**LRRC40, Leucine-rich repeat-containing protein 40 in Sus scrofa [A0A287BGK6]**

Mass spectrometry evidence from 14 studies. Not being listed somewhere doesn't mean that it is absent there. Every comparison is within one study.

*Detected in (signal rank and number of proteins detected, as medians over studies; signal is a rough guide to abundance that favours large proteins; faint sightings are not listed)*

- pituitary gland [rank 630 of 6400 (1 study)]
- pancreatic ductal organoids [rank 1200 of 8300 (1 study)]
- peripheral blood mononuclear cells [rank 880 of 2800 (1 study)]
- granulosa cells [rank 1300 of 4300 (1 study)]
- caudate nucleus [rank 1500 of 5100 (1 study)]
- anterior pituitary cells [rank 1800 of 6400 (1 study)]
- pancreas [rank 2000 of 6500 (2 studies, 2000 to 2100)]
- right ventricle [rank 1800 of 5000 (1 study)]
- left ventricle [rank 1900 of 5000 (1 study)]
- cerebral cortex [rank 1900 of 4600 (1 study)]
- oocytes [rank 1100 of 1700 (1 study)]
- lung [rank 2200 of 6100 (1 study)]
- left atrium [rank 2000 of 5200 (1 study)]
- right atrium [rank 2200 of 5200 (1 study)]
- liver [rank 3000 of 5600 (1 study)]
- lung [rank 2800 of 4600 (1 study)]
- endometrium [rank 3200 of 5100 (1 study)]